NPT1 Nicotinate phosphoribosyltransferase in Saccharomyces cerevisiae

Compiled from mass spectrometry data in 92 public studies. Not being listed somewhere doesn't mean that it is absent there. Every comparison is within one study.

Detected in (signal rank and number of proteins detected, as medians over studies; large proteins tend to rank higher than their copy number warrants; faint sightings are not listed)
- cultured cells [rank 530 of 3000 (87 studies, middle half 380 to 620)]
- colonies [rank 620 of 2500 (1 study)]
- meiotic cells [rank 870 of 2600 (1 study)]

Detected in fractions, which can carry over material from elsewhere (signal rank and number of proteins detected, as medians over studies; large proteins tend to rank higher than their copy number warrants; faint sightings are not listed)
- cultured cells, soluble fraction [rank 330 of 2700 (3 studies, 310 to 460)]
- cultured cells, cytosol [rank 400 of 2600 (1 study)]
- cultured cells, vacuoles [rank 290 of 1200 (1 study)]
- cultured cells, chromatin [rank 610 of 4000 (1 study)]

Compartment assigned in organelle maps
- nucleus [yeast cells]

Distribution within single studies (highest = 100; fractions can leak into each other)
- fractions of cultured cells: whole 100, crude membranes 19, ER membranes, Rtn1 immunoisolation 17, carbonate-washed membranes 17
- fractions of cultured cells: cytosol 100, 3,000 g pellet 26, 1,000 g pellet 22, 12,000 g pellet 20, down to 78,000 g pellet 3

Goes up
- Saccharomyces cerevisiae chemostat cultures at dilution rate 0.2 per hour; nitrogen limitation (C/N 50) vs carbon limitation: 1.3x (n=2)
- Saccharomyces cerevisiae cells; 42 °C for 60 min vs 25 °C, Hsf1-depleted Msn2/4-deleted cells: 2.5x (n=3)
- Saccharomyces cerevisiae cells; 37 °C for 60 min vs 25 °C, Hsf1-depleted Msn2/4-deleted cells: 2.2x (n=3)
- Saccharomyces cerevisiae cells; Hsf1 depletion with Msn2/Msn4 deletion vs wild type, at 37 °C for 60 min: 3.9x (n=3)
- Saccharomyces cerevisiae anchor-away strain cells; 42 °C for 30 min vs 25 °C, Hsf1-depleted Msn2/4-deleted cells: 1.9x (n=3); this study has 2 more such comparisons
- whole-cell homogenate of Saccharomyces cerevisiae (strain SSY122) cells grown in SCD medium; 8 mM DTT (2 h) vs untreated: 1.5x (n=3)

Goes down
- Saccharomyces cerevisiae BY4741 cells grown in YPD; 41°C for 4 h vs 25°C, in wild-type: 1.7x (n=3)

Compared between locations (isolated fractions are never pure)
- Saccharomyces cerevisiae cells expressing Elo3 bait grown in SCD complete medium; Elo3-isolated ER membranes vs whole cell lysate: 2.4x lower (n=3)
- Saccharomyces cerevisiae cells expressing Rtn1 bait grown in SCD complete medium; Rtn1-isolated ER membranes vs whole cell lysate: 2.3x lower (n=3)

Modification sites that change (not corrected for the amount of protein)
- S420 phosphorylation (P39683): Saccharomyces cerevisiae wild-type cells grown in synthetic dextrose complete medium; nitrogen starvation vs exponential growth, wild type: 2x higher (n=6)